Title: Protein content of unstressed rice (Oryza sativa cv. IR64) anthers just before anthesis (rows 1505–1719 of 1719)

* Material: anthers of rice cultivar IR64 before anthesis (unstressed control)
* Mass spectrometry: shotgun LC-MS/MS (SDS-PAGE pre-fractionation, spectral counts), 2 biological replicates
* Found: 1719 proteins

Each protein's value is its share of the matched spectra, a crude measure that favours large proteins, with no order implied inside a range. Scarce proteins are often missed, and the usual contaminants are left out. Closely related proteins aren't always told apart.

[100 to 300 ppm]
id,description
4CLL4,4-coumarate--CoA ligase-like 4
AOX1A,"Ubiquinol oxidase 1a, mitochondrial"
AP25,Aspartyl protease 25
APX6,"Probable L-ascorbate peroxidase 6, chloroplastic/mitochondrial"
APX7,"Probable L-ascorbate peroxidase 7, chloroplastic"
BADH1,Betaine aldehyde dehydrogenase 1
CLPB3,"Chaperone protein ClpB3, mitochondrial"
CSLH1,Cellulose synthase-like protein H1
DAPB1,"Probable 4-hydroxy-tetrahydrodipicolinate reductase 1, chloroplastic"
ERDJ2,DnaJ protein ERDJ2
EXPB4,Expansin-B4
EXPB8,Expansin-B8
FTSH2,"ATP-dependent zinc metalloprotease FTSH 2, chloroplastic"
G6PGH2,"6-phosphogluconate dehydrogenase, decarboxylating 2, chloroplastic"
HD3A,Protein HEADING DATE 3A
ILL8,IAA-amino acid hydrolase ILR1-like 8
LOC_Os01g04814.4,"vacuolar protein sorting-associating protein 4B, putative, expressed"
LOC_Os01g05010.1,"mitochondrial glycoprotein, putative, expressed"
LOC_Os01g08410.1,"early fruit mRNA, putative, expressed"
LOC_Os01g09570.1,"6-phosphofructokinase, putative, expressed"
LOC_Os01g16910.1,"outer mitochondrial membrane porin, putative, expressed"
LOC_Os01g16940.1,"MazG nucleotide pyrophosphohydrolase domain containing protein, expressed"
LOC_Os01g17180.1,"proteasome subunit, putative, expressed"
LOC_Os01g21560.1,"esterase/lipase/thioesterase family protein, putative, expressed"
LOC_Os01g25460.1,"uncharacterized protein At4g06744 precursor, putative, expressed"
LOC_Os01g33300.1,"polygalacturonase, putative, expressed"
LOC_Os01g34480.1,"NAD dependent epimerase/dehydratase family protein, putative, expressed"
LOC_Os01g34700.1,"dienelactone hydrolase family protein, expressed"
LOC_Os01g39790.2,"esterase/lipase/thioesterase, putative, expressed"
LOC_Os01g42294.1,"inactive receptor kinase At2g26730 precursor, putative, expressed"
LOC_Os01g42480.2,"Yip1 domain containing protein, expressed"
LOC_Os01g42520.1,expressed protein
LOC_Os01g46510.2,"peptidase S8 and S53, subtilisin, kexin, sedolisin, putative, expressed"
LOC_Os01g56460.1,"mitochondrial glycoprotein, putative, expressed"
LOC_Os01g57450.1,"universal stress protein domain containing protein, putative, expressed"
LOC_Os01g58580.1,"ICE-like protease p20 domain containing protein, putative, expressed"
LOC_Os01g61400.1,"sufB/sufD domain containing protein, putative, expressed"
LOC_Os01g64262.1,"hydrolase, alpha/beta fold family, putative, expressed"
LOC_Os01g65260.1,"amidophosphoribosyltransferase, chloroplast precursor, putative, expressed"
LOC_Os01g66500.1,"phosphoribosylformylglycinamidine synthase, putative, expressed"
LOC_Os01g68500.1,expressed protein
LOC_Os01g73170.1,"peroxidase precursor, putative, expressed"
LOC_Os02g11700.1,"cytokinin-O-glucosyltransferase 3, putative, expressed"
LOC_Os02g12660.1,"protein kinase domain containing protein, putative, expressed"
LOC_Os02g13990.3,"U2 small nuclear ribonucleoprotein A, putative, expressed"
LOC_Os02g14780.2,"splicing factor 3 subunit 1, putative, expressed"
LOC_Os02g17240.1,"ATROPGEF7/ROPGEF7, putative, expressed"
LOC_Os02g17320.3,"uridine/cytidine kinase-like 1, putative, expressed"
LOC_Os02g26320.1,"fasciclin-like arabinogalactan precursor protein, putative, expressed"
LOC_Os02g34710.1,expressed protein
LOC_Os02g35630.1,"AAA family ATPase, putative, expressed"
LOC_Os02g38840.1,"glucose-6-phosphate 1-dehydrogenase, cytoplasmic isoform, putative, expressed"
LOC_Os02g42310.4,"OsSCP8 - Putative Serine Carboxypeptidase homologue, expressed"
LOC_Os02g43760.1,"ubiquitin carboxyl-terminal hydrolase, family 1, putative, expressed"
LOC_Os02g46962.1,"VHS and GAT domain containing protein, expressed"
LOC_Os02g48480.1,expressed protein
LOC_Os02g51430.2,"SEC6, putative, expressed"
LOC_Os02g55010.1,expressed protein
LOC_Os02g55130.4,"OsSCP10 - Putative Serine Carboxypeptidase homologue, expressed"
LOC_Os02g55990.1,"vesicle-associated membrane protein, putative, expressed"
LOC_Os02g57150.1,"tubulin-specific chaperone A, putative, expressed"
LOC_Os02g57590.2,"rRNA 2-O-methyltransferase fibrillarin 2, putative, expressed"
LOC_Os03g01150,"palmitoyl-protein thioesterase 1 precursor, putative, expressed"
LOC_Os03g01250,expressed protein
LOC_Os03g07910,"nitrilase, putative, expressed"
LOC_Os03g19400,expressed protein
LOC_Os03g20630,"histidine triad family protein, putative, expressed"
LOC_Os03g21550,"eukaryotic translation initiation factor 2 subunit beta, putative, expressed"
LOC_Os03g22380,"RNA recognition motif containing protein, expressed"
LOC_Os03g23900,expressed protein
LOC_Os03g30790,"erlin-2 precursor, putative, expressed"
LOC_Os03g31170,"inosine-uridine preferring nucleoside hydrolase family protein, putative, expressed"
LOC_Os03g31400,"U-box domain-containing protein, putative, expressed"
LOC_Os03g38390,"GDSL-like lipase/acylhydrolase, putative, expressed"
LOC_Os03g44420,"tubulin/FtsZ domain containing protein, putative, expressed"
LOC_Os03g44620,"chaperone protein dnaJ, putative, expressed"
LOC_Os03g50325.1,"phosphatidylinositol 4-kinase, putative, expressed"
LOC_Os03g51140,"HEAT repeat family protein, putative, expressed"
LOC_Os03g52840,"serine hydroxymethyltransferase, mitochondrial precursor, putative, expressed"
LOC_Os03g56280,"lactate/malate dehydrogenase, putative, expressed"
LOC_Os03g57880,"glucan endo-1,3-beta-glucosidase precursor, putative, expressed"
LOC_Os03g58700,"vacuolar protein sorting-associated protein 35, putative, expressed"
LOC_Os03g58840,"vesicle-associated membrane protein, putative, expressed"
LOC_Os03g58940.1,"LTPL83 - Protease inhibitor/seed storage/LTP family protein precursor, putative, expressed"
LOC_Os04g01230.2,"phosphoglycerate mutase, putative, expressed"
LOC_Os04g02870.4,"RNA recognition motif containing protein, putative, expressed"
LOC_Os04g05050.2,"pectate lyase precursor, putative, expressed"
LOC_Os04g20164.1,"amine oxidase precursor, putative, expressed"
LOC_Os04g31190.1,"dynamin family protein, putative, expressed"
LOC_Os04g32650.1,"tRNA synthetase class II core domain containing protein, expressed"
LOC_Os04g33220.1,"SAM domain family protein, expressed"
LOC_Os04g35570.1,"Regulator of chromosome condensation domain containing protein, expressed"
LOC_Os04g37690.1,"RNA recognition motif containing protein, putative, expressed"
LOC_Os04g40180.1,expressed protein
LOC_Os04g48770.2,"ubiquitin fusion degradation protein, putative, expressed"
LOC_Os04g52164.2,"transferase family protein, putative, expressed"
LOC_Os04g52460.1,"retrotransposon protein, putative, unclassified, expressed"
LOC_Os04g52760.1,"gamma-soluble NSF attachment protein, putative, expressed"
LOC_Os04g53670.1,expressed protein
LOC_Os04g59310.1,"phospholipase C, putative, expressed"
LOC_Os05g03030.1,"50S ribosomal protein L10, chloroplast precursor, putative, expressed"
LOC_Os05g03480.5,"acyl-coenzyme A dehydrogenase, mitochondrial precursor, putative, expressed"
LOC_Os05g04520.1,"protein kinase, putative, expressed"
LOC_Os05g06050.1,"N-acetylglucosaminyltransferase, putative, expressed"
LOC_Os05g09490.1,"peptidase, T1 family, putative, expressed"
LOC_Os05g19030.2,expressed protein
LOC_Os05g24601.1,"coatomer subunit delta, putative, expressed"
LOC_Os05g28940.1,"GTP-binding protein, putative, expressed"
LOC_Os05g29900.1,expressed protein
LOC_Os05g32530.1,"mannosylglycoprotein endo-beta-mannosidase, putative, expressed"
LOC_Os05g33210.2,"cytochrome b-c1 complex subunit 9, putative, expressed"
LOC_Os05g35580.1,"amidophosphoribosyltransferase, chloroplast precursor, putative, expressed"
LOC_Os05g37330.1,"60S acidic ribosomal protein, putative, expressed"
LOC_Os05g37700.1,"periplasmic beta-glucosidase precursor, putative, expressed"
LOC_Os05g40310.1,expressed protein
LOC_Os05g41010.1,"oxidoreductase, putative, expressed"
LOC_Os05g42230.1,"universal stress protein domain containing protein, putative, expressed"
LOC_Os05g46580.1,"polyprenyl synthetase, putative, expressed"
LOC_Os05g47470.2,"VIP1 protein, putative, expressed"
LOC_Os05g47545.1,expressed protein
LOC_Os05g48220.2,"60S ribosomal protein L35a-3, putative, expressed"
LOC_Os05g50200.1,expressed protein
LOC_Os05g50600.1,"OsSCP31 - Putative Serine Carboxypeptidase homologue, expressed"
LOC_Os05g51140.2,expressed protein
LOC_Os05g51680.2,"SCP-like extracellular protein, expressed"
LOC_Os06g08090.2,"heparanase-like protein precursor, putative, expressed"
LOC_Os06g11135.1,"gibberellin receptor GID1L2, putative, expressed"
LOC_Os06g16260.2,OsSigP5 - Putative Type I Signal Peptidase homologue
LOC_Os06g21560.1,"CDK5RAP3, putative, expressed"
LOC_Os06g21600.1,"selenoprotein O, putative, expressed"
LOC_Os06g39050.1,"syntaxin, putative, expressed"
LOC_Os06g40600.1,"elongation factor, putative, expressed"
LOC_Os06g44060.2,"phospholipase D. Active site motif family protein, expressed"
LOC_Os06g45830.1,expressed protein
LOC_Os06g47330.1,"dynamin family protein, putative, expressed"
LOC_Os07g01370.1,"peroxidase precursor, putative, expressed"
LOC_Os07g02210.1,"eukaryotic translation initiation factor 5A, putative, expressed"
LOC_Os07g11060.2,expressed protein
LOC_Os07g12110.1,"eukaryotic translation initiation factor 3 subunit E, putative, expressed"
LOC_Os07g34730.1,"acyltransferase, putative, expressed"
LOC_Os07g36420.1,"proteasome inhibitor-related, putative, expressed"
LOC_Os07g39870.2,"eukaryotic peptide chain release factor subunit 1-1, putative, expressed"
LOC_Os07g44940.1,"ATP12 ATPase, putative, expressed"
LOC_Os07g46350.1,"OsSCP40 - Putative Serine Carboxypeptidase homologue, expressed"
LOC_Os07g47201.1,"adenyl cyclase, putative, expressed"
LOC_Os08g05490.1,"tRNA synthetase, putative, expressed"
LOC_Os08g20270.1,"MEMO1, putative, expressed"
LOC_Os08g22354.2,"polyadenylate-binding protein, putative, expressed"
LOC_Os08g25390.1,"bifunctional aspartokinase/homoserine dehydrogenase, chloroplast precursor, putative, expressed"
LOC_Os08g37380.2,"glucose-6-phosphate isomerase, putative, expressed"
LOC_Os08g44320.1,"low molecular weight protein-tyrosine-phosphatase slr0328, putative, expressed"
LOC_Os08g44810.1,"lactate/malate dehydrogenase, putative, expressed"
LOC_Os09g04730.1,"dehydrogenase/reductase SDR family member 2, putative, expressed"
LOC_Os09g09460.1,"harpin-induced protein 1 domain containing protein, expressed"
LOC_Os09g31270.1,"polygalacturonase, putative, expressed"
LOC_Os09g33810.5,"ankyrin repeat domain containing protein, putative, expressed"
LOC_Os09g34250.1,"UDP-glucoronosyl and UDP-glucosyl transferase domain containing protein, expressed"
LOC_Os09g34920.1,"glycosyl hydrolase family 29, putative, expressed"
LOC_Os09g39180.1,"RNA recognition motif containing protein, putative, expressed"
LOC_Os09g39550.1,expressed protein
LOC_Os10g06720,"aldose 1-epimerase, putative, expressed"
LOC_Os10g08930,"S10/S20 domain containing ribosomal protein, putative, expressed"
LOC_Os10g30640,"translin, putative, expressed"
LOC_Os10g32820,"60S ribosomal protein L21-2, putative, expressed"
LOC_Os10g33230,"RNA recognition motif containing protein, putative, expressed"
LOC_Os10g37110,"transposon protein, putative, unclassified, expressed"
LOC_Os10g37340,"cystathionine gamma-synthase, putative, expressed"
LOC_Os10g40540,"enoyl-CoA hydratase/isomerase family protein, putative, expressed"
LOC_Os10g42420,"GTPase-activating protein, putative, expressed"
LOC_Os10g42439,"heat shock protein DnaJ, putative, expressed"
LOC_Os11g02180,"dual specificity protein phosphatase, putative, expressed"
LOC_Os11g03050,"cytidylyltransferase domain containing protein, expressed"
LOC_Os11g05510,"carbonic anhydrase family protein, putative, expressed"
LOC_Os11g10750,"OsSCP48 - Putative Serine Carboxypeptidase homologue, expressed"
LOC_Os11g11020,"DAG protein, chloroplast precursor, putative, expressed"
LOC_Os11g41900,"acyltransferase, putative, expressed"
LOC_Os11g45220,"IWS1 homolog A, putative, expressed"
LOC_Os12g06560,expressed protein
LOC_Os12g06670,"protein kinase family protein, putative, expressed"
LOC_Os12g06780,expressed protein
LOC_Os12g07740,"eukaryotic translation initiation factor 2 subunit gamma, putative, expressed"
LOC_Os12g07840,"dehydration response related protein, putative, expressed"
LOC_Os12g08070,"TRAF-type zinc finger family protein, expressed"
LOC_Os12g10784,"2-dehydro-3-deoxyphosphooctonate aldolase, putative, expressed"
LOC_Os12g14930,"ATP synthase protein MI25, putative, expressed"
LOC_Os12g16410,"isoflavone reductase, putative, expressed"
LOC_Os12g27070,"heat shock protein DnaJ, putative, expressed"
LOC_Os12g34154.1,"ribosomal protein S2, putative, expressed"
LOC_Os12g35570,"tRNA synthetase, putative, expressed"
MADS3,MADS-box transcription factor 3
NTF2,Nuclear transport factor 2
OAT,"Ornithine aminotransferase, mitochondrial"
Os02g0178400,Protein transport protein Sec61 subunit gamma
Os02g0471500,Probable protein phosphatase 2C 14
Os03g0134300,"ATP phosphoribosyltransferase, chloroplastic"
Os03g0617900,"Probable N-acetyl-gamma-glutamyl-phosphate reductase, chloroplastic"
Os04g0338000,Probable aldo-keto reductase 2
Os05g0151300,REF/SRPP-like protein Os05g0151300/LOC_Os05g05940
Os06g0508700,Probable methionine--tRNA ligase
Os06g0675700,Probable alpha-glucosidase Os06g0675700
Os08g0242700,"ACT domain-containing protein DS12, chloroplastic"
Os08g0288200,"Probable adenylate kinase 5, chloroplastic"
Os12g0615400,"2-methyl-6-phytyl-1,4-hydroquinone methyltransferase 2, chloroplastic"
OST1A,Dolichyl-diphosphooligosaccharide--protein glycosyltransferase subunit 1A
PDIL5-4,Protein disulfide isomerase-like 5-4
PLD2,Phospholipase D alpha 2
PYRD,"Dihydroorotate dehydrogenase (quinone), mitochondrial"
RBP-208,RNA-binding protein 208
RGP2,Ras-related protein RGP2
RPL10A,Large ribosomal subunit protein uL1
RPN10,26S proteasome non-ATPase regulatory subunit 4 homolog
SWEET1A,Bidirectional sugar transporter SWEET1a
TPR3,Protein TPR3
U2AF65B,Splicing factor U2af large subunit B
USP,UDP-sugar pyrophosphorylase